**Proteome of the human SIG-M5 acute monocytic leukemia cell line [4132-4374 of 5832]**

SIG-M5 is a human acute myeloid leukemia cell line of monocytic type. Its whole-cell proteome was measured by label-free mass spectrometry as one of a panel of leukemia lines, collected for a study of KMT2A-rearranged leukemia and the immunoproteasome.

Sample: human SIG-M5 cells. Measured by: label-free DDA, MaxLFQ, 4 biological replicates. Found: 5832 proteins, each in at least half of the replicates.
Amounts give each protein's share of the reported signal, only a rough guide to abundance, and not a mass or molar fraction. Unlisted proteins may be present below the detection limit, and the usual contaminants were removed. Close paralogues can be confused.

| gene | protein name | share (ppm) | found in |
| --- | --- | --- | --- |
| ADO | 2-aminoethanethiol dioxygenase | 13 | 4/4 |
| CDS2 | Phosphatidate cytidylyltransferase 2 | 13 | 4/4 |
| ZCCHC9 | Zinc finger CCHC domain-containing protein 9 | 13 | 4/4 |
| SKA1 | SKA complex subunit 1 | 13 | 4/4 |
| OXSM | 3-oxoacyl-[acyl-carrier-protein] synthase, mitochondrial | 13 | 4/4 |
| MACROD1 | ADP-ribose glycohydrolase MACROD1 | 13 | 4/4 |
| RASA2 | Ras GTPase-activating protein 2 | 13 | 4/4 |
| FAM76B | Protein FAM76B | 13 | 3/4 |
| VPS72 | Vacuolar protein sorting-associated protein 72 homolog | 13 | 4/4 |
| TAF5 | Transcription initiation factor TFIID subunit 5 | 13 | 4/4 |
| PRMT7 | Protein arginine N-methyltransferase 7 | 13 | 4/4 |
| POC1A | POC1 centriolar protein homolog A | 13 | 3/4 |
| FSAF1 | 40S small subunit processome assembly factor 1 | 13 | 4/4 |
| MPRIP | Myosin phosphatase Rho-interacting protein | 13 | 4/4 |
| ALG8 | Dolichyl pyrophosphate Glc1Man9GlcNAc2 alpha-1,3-glucosyltransferase | 13 | 4/4 |
| PIP4K2C | Phosphatidylinositol 5-phosphate 4-kinase type-2 gamma | 13 | 4/4 |
| GXYLT1 | Glucoside xylosyltransferase 1 | 13 | 3/4 |
| SEMA4A | Semaphorin-4A | 13 | 4/4 |
| SHCBP1 | SHC SH2 domain-binding protein 1 | 13 | 4/4 |
| CHCHD7 | Coiled-coil-helix-coiled-coil-helix domain-containing protein 7 | 13 | 3/4 |
| PHACTR3 | Phosphatase and actin regulator 3 | 13 | 4/4 |
| TBC1D1 | TBC1 domain family member 1 | 13 | 4/4 |
| ECD | Protein ecdysoneless homolog | 13 | 4/4 |
| BLOC1S2 | Biogenesis of lysosome-related organelles complex 1 subunit 2 | 13 | 4/4 |
| POGK | Pogo transposable element with KRAB domain | 13 | 4/4 |
| ANKRD13A | Ankyrin repeat domain-containing protein 13A | 13 | 4/4 |
| SHPK | Sedoheptulokinase | 13 | 4/4 |
| MBD4 | Methyl-CpG-binding domain protein 4 | 13 | 4/4 |
| GON7 | EKC/KEOPS complex subunit GON7 | 13 | 3/4 |
| OMA1 | Metalloendopeptidase OMA1, mitochondrial | 13 | 4/4 |
| DYRK1A | Dual specificity tyrosine-phosphorylation-regulated kinase 1A | 13 | 4/4 |
| REPIN1 | DNA-binding protein REPIN1 | 13 | 4/4 |
| METTL26 | Methyltransferase-like 26 | 13 | 4/4 |
| UNG | Uracil-DNA glycosylase | 13 | 4/4 |
| TRUB2 | Pseudouridylate synthase TRUB2, mitochondrial | 13 | 3/4 |
| ZNF24 | Zinc finger protein 24 | 13 | 4/4 |
| TFB1M | Dimethyladenosine transferase 1, mitochondrial | 13 | 4/4 |
| NAA35 | N-alpha-acetyltransferase 35, NatC auxiliary subunit | 13 | 4/4 |
| CDC45 | Cell division control protein 45 homolog | 13 | 4/4 |
| WDR37 | WD repeat-containing protein 37 | 13 | 4/4 |
| MAP2K7 | Dual specificity mitogen-activated protein kinase kinase 7 | 13 | 4/4 |
| DHRS4 | Dehydrogenase/reductase SDR family member 4 | 13 | 4/4 |
| AKAP13 | A-kinase anchor protein 13 | 13 | 4/4 |
| TMEM209 | Transmembrane protein 209 | 13 | 4/4 |
| DPAGT1 | UDP-N-acetylglucosamine--dolichyl-phosphate N-acetylglucosaminephosphotransferase | 13 | 3/4 |
| DHRS7 | Dehydrogenase/reductase SDR family member 7 | 13 | 4/4 |
| CYB5A | Cytochrome b5 | 13 | 4/4 |
| TRAPPC13 | Trafficking protein particle complex subunit 13 | 13 | 4/4 |
| AFTPH | Aftiphilin | 13 | 4/4 |
| TAF10 | Transcription initiation factor TFIID subunit 10 | 13 | 4/4 |
| TRUB1 | Pseudouridylate synthase TRUB1 | 13 | 4/4 |
| TRIM16 | Tripartite motif-containing protein 16 | 13 | 4/4 |
| KMT2A | Histone-lysine N-methyltransferase 2A | 13 | 4/4 |
| MRGBP | MRG/MORF4L-binding protein | 13 | 4/4 |
| COG3 | Conserved oligomeric Golgi complex subunit 3 | 13 | 4/4 |
| PISD | Phosphatidylserine decarboxylase proenzyme, mitochondrial | 13 | 4/4 |
| TRIM5 | Tripartite motif-containing protein 5 | 13 | 4/4 |
| BLM | RecQ-like DNA helicase BLM | 13 | 4/4 |
| PHF10 | PHD finger protein 10 | 13 | 4/4 |
| SCFD2 | Sec1 family domain-containing protein 2 | 13 | 4/4 |
| CHMP5 | Charged multivesicular body protein 5 | 12 | 3/4 |
| PHF14 | PHD finger protein 14 | 12 | 4/4 |
| WARS2 | Tryptophan--tRNA ligase, mitochondrial | 12 | 4/4 |
| SLC12A2 | Solute carrier family 12 member 2 | 12 | 4/4 |
| PPFIBP2 | Liprin-beta-2 | 12 | 4/4 |
| RBIS | Ribosomal biogenesis factor | 12 | 4/4 |
| ODR4 | Protein odr-4 homolog | 12 | 4/4 |
| MECP2 | Methyl-CpG-binding protein 2 | 12 | 4/4 |
| YEATS4 | YEATS domain-containing protein 4 | 12 | 4/4 |
| PIP4K2B | Phosphatidylinositol 5-phosphate 4-kinase type-2 beta | 12 | 4/4 |
| CHEK2 | Serine/threonine-protein kinase Chk2 | 12 | 4/4 |
| HS1BP3 | HCLS1-binding protein 3 | 12 | 4/4 |
| OTULINL | Inactive ubiquitin thioesterase OTULINL | 12 | 4/4 |
| INIP | SOSS complex subunit C | 12 | 4/4 |
| CDK8 | Cyclin-dependent kinase 8 | 12 | 4/4 |
| TUBGCP4 | Gamma-tubulin complex component 4 | 12 | 4/4 |
| SUPT4H1 | Transcription elongation factor SPT4 | 12 | 3/4 |
| TMED8 | Protein TMED8 | 12 | 4/4 |
| MTMR14 | Phosphatidylinositol-3,5-bisphosphate 3-phosphatase MTMR14 | 12 | 4/4 |
| NAF1 | H/ACA ribonucleoprotein complex non-core subunit NAF1 | 12 | 4/4 |
| ATAD2B | ATPase family AAA domain-containing protein 2B | 12 | 4/4 |
| HMGN4 | High mobility group nucleosome-binding domain-containing protein 4 | 12 | 2/4 |
| POLR3D | DNA-directed RNA polymerase III subunit RPC4 | 12 | 4/4 |
| MED24 | Mediator of RNA polymerase II transcription subunit 24 | 12 | 4/4 |
| SLC4A7 | Sodium bicarbonate cotransporter 3 | 12 | 4/4 |
| ANKRD13D | Ankyrin repeat domain-containing protein 13D | 12 | 4/4 |
| ELL | RNA polymerase II elongation factor ELL | 12 | 4/4 |
| NACC1 | Nucleus accumbens-associated protein 1 | 12 | 4/4 |
| FCF1 | rRNA-processing protein FCF1 homolog | 12 | 4/4 |
| ZNF346 | Zinc finger protein 346 | 12 | 4/4 |
| PRORP | Mitochondrial ribonuclease P catalytic subunit | 12 | 4/4 |
| PSTPIP2 | Proline-serine-threonine phosphatase-interacting protein 2 | 12 | 4/4 |
| RPP38 | Ribonuclease P protein subunit p38 | 12 | 4/4 |
| ERGIC2 | Endoplasmic reticulum-Golgi intermediate compartment protein 2 | 12 | 4/4 |
| POGLUT1 | Protein O-glucosyltransferase 1 | 12 | 4/4 |
| SMG8 | Nonsense-mediated mRNA decay factor SMG8 | 12 | 4/4 |
| RBM15B | Putative RNA-binding protein 15B | 12 | 4/4 |
| PMS2 | Mismatch repair endonuclease PMS2 | 12 | 4/4 |
| LRRC41 | Leucine-rich repeat-containing protein 41 | 12 | 4/4 |
| RPS6KA4 | Ribosomal protein S6 kinase alpha-4 | 12 | 4/4 |
| RHOF | Rho-related GTP-binding protein RhoF | 12 | 4/4 |
| ADD3 | Gamma-adducin | 12 | 4/4 |
| POLB | DNA polymerase beta | 12 | 4/4 |
| SLC25A40 | Mitochondrial glutathione transporter SLC25A40 | 12 | 4/4 |
| FBXO7 | F-box only protein 7 | 12 | 4/4 |
| PSTPIP1 | Proline-serine-threonine phosphatase-interacting protein 1 | 12 | 4/4 |
| TSEN2 | tRNA-splicing endonuclease subunit Sen2 | 12 | 4/4 |
| TMEM179B | Transmembrane protein 179B | 12 | 3/4 |
| STX16 | Syntaxin-16 | 12 | 4/4 |
| PRC1 | Protein regulator of cytokinesis 1 | 12 | 4/4 |
| LRRC20 | Leucine-rich repeat-containing protein 20 | 12 | 4/4 |
| PJA2 | E3 ubiquitin-protein ligase Praja-2 | 12 | 3/4 |
| CEP97 | Centrosomal protein of 97 kDa | 12 | 4/4 |
| MITD1 | MIT domain-containing protein 1 | 12 | 4/4 |
| PNKD | Probable thioesterase PNKD | 12 | 4/4 |
| SLC30A1 | Proton-coupled zinc antiporter SLC30A1 | 12 | 4/4 |
| LIN28B | Protein lin-28 homolog B | 12 | 4/4 |
| MAPK3 | Mitogen-activated protein kinase 3 | 12 | 4/4 |
| LDB1 | LIM domain-binding protein 1 | 12 | 3/4 |
| BLOC1S5 | Biogenesis of lysosome-related organelles complex 1 subunit 5 | 12 | 4/4 |
| NXF3 | Nuclear RNA export factor 3 | 12 | 4/4 |
| ZWILCH | Protein zwilch homolog | 12 | 4/4 |
| MED8 | Mediator of RNA polymerase II transcription subunit 8 | 12 | 4/4 |
| STEEP1 | STING ER exit protein | 12 | 4/4 |
| WIPI2 | WD repeat domain phosphoinositide-interacting protein 2 | 12 | 4/4 |
| SMYD3 | Histone-lysine N-methyltransferase SMYD3 | 12 | 4/4 |
| MALSU1 | Mitochondrial assembly of ribosomal large subunit protein 1 | 12 | 4/4 |
| MGLL | Monoglyceride lipase | 12 | 3/4 |
| TBC1D22A | TBC1 domain family member 22A | 12 | 4/4 |
| C11orf68 | UPF0696 protein C11orf68 | 12 | 4/4 |
| FNDC3A | Fibronectin type-III domain-containing protein 3A | 12 | 3/4 |
| ELP4 | Elongator complex protein 4 | 12 | 4/4 |
| RECQL4 | ATP-dependent DNA helicase Q4 | 12 | 4/4 |
| TPRG1L | Tumor protein p63-regulated gene 1-like protein | 12 | 3/4 |
| TCF20 | Transcription factor 20 | 12 | 3/4 |
| POLR2M | DNA-directed RNA polymerase II subunit GRINL1A, isoforms 4/5 | 12 | 4/4 |
| GPAT4 | Glycerol-3-phosphate acyltransferase 4 | 12 | 4/4 |
| MED29 | Mediator of RNA polymerase II transcription subunit 29 | 12 | 4/4 |
| PHKA2 | Phosphorylase b kinase regulatory subunit alpha, liver isoform | 12 | 4/4 |
| MBD1 | Methyl-CpG-binding domain protein 1 | 12 | 4/4 |
| SPTY2D1 | Protein SPT2 homolog | 12 | 4/4 |
| HECTD3 | E3 ubiquitin-protein ligase HECTD3 | 12 | 4/4 |
| WDR91 | WD repeat-containing protein 91 | 12 | 4/4 |
| TMED1 | Transmembrane emp24 domain-containing protein 1 | 12 | 4/4 |
| DIAPH3 | Protein diaphanous homolog 3 | 12 | 4/4 |
| IFRD2 | Interferon-related developmental regulator 2 | 12 | 4/4 |
| IRF5 | Interferon regulatory factor 5 | 12 | 4/4 |
| INTS10 | Integrator complex subunit 10 | 12 | 4/4 |
| UBA7 | Ubiquitin-like modifier-activating enzyme 7 | 12 | 4/4 |
| C2orf49 | Ashwin | 12 | 4/4 |
| GTF2H3 | General transcription factor IIH subunit 3 | 12 | 3/4 |
| TIPIN | TIMELESS-interacting protein | 12 | 4/4 |
| RBBP9 | Serine hydrolase RBBP9 | 12 | 4/4 |
| LAPTM5 | Lysosomal-associated transmembrane protein 5 | 12 | 3/4 |
| TTC5 | Tetratricopeptide repeat protein 5 | 12 | 4/4 |
| SSNA1 | Microtubule nucleation factor SSNA1 | 12 | 4/4 |
| GOSR2 | Golgi SNAP receptor complex member 2 | 12 | 3/4 |
| TREX1 | Three-prime repair exonuclease 1 | 12 | 4/4 |
| CAMK2G | Calcium/calmodulin-dependent protein kinase type II subunit gamma | 12 | 4/4 |
| TMX4 | Thioredoxin-related transmembrane protein 4 | 12 | 4/4 |
| CHEK1 | Serine/threonine-protein kinase Chk1 | 11 | 4/4 |
| TFAP4 | Transcription factor AP-4 | 11 | 4/4 |
| ZKSCAN1 | Zinc finger protein with KRAB and SCAN domains 1 | 11 | 4/4 |
| PASK | PAS domain-containing serine/threonine-protein kinase | 11 | 4/4 |
| FMR1 | Fragile X messenger ribonucleoprotein 1 | 11 | 4/4 |
| BCKDK | Branched-chain alpha-ketoacid dehydrogenase kinase | 11 | 4/4 |
| PARL | Presenilin-associated rhomboid-like protein, mitochondrial | 11 | 4/4 |
| CMIP | C-Maf-inducing protein | 11 | 4/4 |
| AFG2B | ATPase family gene 2 protein homolog B | 11 | 4/4 |
| RWDD1 | RWD domain-containing protein 1 | 11 | 4/4 |
| MARCHF5 | E3 ubiquitin-protein ligase MARCHF5 | 11 | 4/4 |
| MLF2 | Myeloid leukemia factor 2 | 11 | 4/4 |
| MYO9B | Unconventional myosin-IXb | 11 | 4/4 |
| EI24 | Etoposide-induced protein 2.4 homolog | 11 | 4/4 |
| CCDC97 | Coiled-coil domain-containing protein 97 | 11 | 4/4 |
| NUDT12 | NAD-capped RNA hydrolase NUDT12 | 11 | 4/4 |
| NAT1 | Arylamine N-acetyltransferase 1 | 11 | 4/4 |
| UBE2B | Ubiquitin-conjugating enzyme E2 B | 11 | 4/4 |
| STK38 | Serine/threonine-protein kinase 38 | 11 | 4/4 |
| URI1 | Unconventional prefoldin RPB5 interactor 1 | 11 | 4/4 |
| HOMER3 | Homer protein homolog 3 | 11 | 4/4 |
| FOXJ3 | Forkhead box protein J3 | 11 | 4/4 |
| SMAD2 | Mothers against decapentaplegic homolog 2 | 11 | 4/4 |
| STON1 | Stonin-1 | 11 | 3/4 |
| DAXX | Death domain-associated protein 6 | 11 | 4/4 |
| FAM20B | Glycosaminoglycan xylosylkinase | 11 | 4/4 |
| PDK1 | [Pyruvate dehydrogenase (acetyl-transferring)] kinase isozyme 1, mitochondrial | 11 | 4/4 |
| DOCK7 | Dedicator of cytokinesis protein 7 | 11 | 4/4 |
| MROH1 | Maestro heat-like repeat-containing protein family member 1 | 11 | 3/4 |
| SMARCAL1 | SWI/SNF-related matrix-associated actin-dependent regulator of chromatin subfamily A-like protein 1 | 11 | 4/4 |
| ZFAND6 | AN1-type zinc finger protein 6 | 11 | 4/4 |
| STX6 | Syntaxin-6 | 11 | 4/4 |
| HAUS4 | HAUS augmin-like complex subunit 4 | 11 | 4/4 |
| SDHAF4 | Succinate dehydrogenase assembly factor 4, mitochondrial | 11 | 4/4 |
| MVP | Major vault protein | 11 | 4/4 |
| GEMIN2 | Gem-associated protein 2 | 11 | 4/4 |
| SH3BP5L | SH3 domain-binding protein 5-like | 11 | 4/4 |
| NLRC5 | Protein NLRC5 | 11 | 3/4 |
| TUT7 | Terminal uridylyltransferase 7 | 11 | 3/4 |
| PIEZO1 | Piezo-type mechanosensitive ion channel component 1 | 11 | 4/4 |
| DLGAP4 | Disks large-associated protein 4 | 11 | 4/4 |
| PHKG2 | Phosphorylase b kinase gamma catalytic chain, liver/testis isoform | 11 | 4/4 |
| CCDC90B | Coiled-coil domain-containing protein 90B, mitochondrial | 11 | 3/4 |
| MED18 | Mediator of RNA polymerase II transcription subunit 18 | 11 | 4/4 |
| ARFGAP3 | ADP-ribosylation factor GTPase-activating protein 3 | 11 | 4/4 |
| PDXP | Chronophin | 11 | 4/4 |
| TOR3A | Torsin-3A | 11 | 4/4 |
| RABGEF1 | Rab5 GDP/GTP exchange factor | 11 | 4/4 |
| MTG1 | Mitochondrial ribosome-associated GTPase 1 | 11 | 4/4 |
| COX8A | Cytochrome c oxidase subunit 8A, mitochondrial | 11 | 4/4 |
| TNS1 | Tensin-1 | 11 | 3/4 |
| SGF29 | SAGA-associated factor 29 | 11 | 4/4 |
| PATZ1 | POZ-, AT hook-, and zinc finger-containing protein 1 | 11 | 4/4 |
| MTCH1 | Mitochondrial carrier homolog 1 | 11 | 4/4 |
| PACSIN3 | Protein kinase C and casein kinase substrate in neurons protein 3 | 11 | 4/4 |
| PDP1 | [Pyruvate dehydrogenase [acetyl-transferring]]-phosphatase 1, mitochondrial | 11 | 4/4 |
| FDX1 | Adrenodoxin, mitochondrial | 11 | 3/4 |
| EVL | Ena/VASP-like protein | 11 | 4/4 |
| PARP14 | Protein mono-ADP-ribosyltransferase PARP14 | 11 | 4/4 |
| MED15 | Mediator of RNA polymerase II transcription subunit 15 | 11 | 4/4 |
| UHRF2 | E3 ubiquitin-protein ligase UHRF2 | 11 | 4/4 |
| CIR1 | Corepressor interacting with RBPJ 1 | 11 | 4/4 |
| APOE | Apolipoprotein E | 11 | 2/4 |
| COQ3 | Ubiquinone biosynthesis O-methyltransferase, mitochondrial | 11 | 4/4 |
| C5orf22 | UPF0489 protein C5orf22 | 11 | 4/4 |
| TRAPPC4 | Trafficking protein particle complex subunit 4 | 11 | 4/4 |
| GTPBP6 | Putative GTP-binding protein 6 | 11 | 4/4 |
| EIF4EBP2 | Eukaryotic translation initiation factor 4E-binding protein 2 | 11 | 4/4 |
| FAS | Tumor necrosis factor receptor superfamily member 6 | 11 | 4/4 |
| POLG | DNA polymerase subunit gamma-1 | 11 | 4/4 |
| BORCS6 | BLOC-1-related complex subunit 6 | 11 | 4/4 |
| MIER1 | Mesoderm induction early response protein 1 | 11 | 4/4 |
| PGM3 | Phosphoacetylglucosamine mutase | 11 | 4/4 |
| TRAPPC2L | Trafficking protein particle complex subunit 2-like protein | 11 | 4/4 |
| SLC15A4 | Solute carrier family 15 member 4 | 11 | 4/4 |
| OPA3 | Optic atrophy 3 protein | 11 | 4/4 |
| ZMAT3 | Zinc finger matrin-type protein 3 | 11 | 4/4 |
| ORMDL1 | ORM1-like protein 1 | 11 | 4/4 |
| KIDINS220 | Kinase D-interacting substrate of 220 kDa | 11 | 4/4 |
| FGFR1OP2 | FGFR1 oncogene partner 2 | 11 | 4/4 |
| SAMSN1 | SAM domain-containing protein SAMSN-1 | 11 | 3/4 |
| RASA3 | Ras GTPase-activating protein 3 | 11 | 4/4 |
| STK39 | STE20/SPS1-related proline-alanine-rich protein kinase | 11 | 4/4 |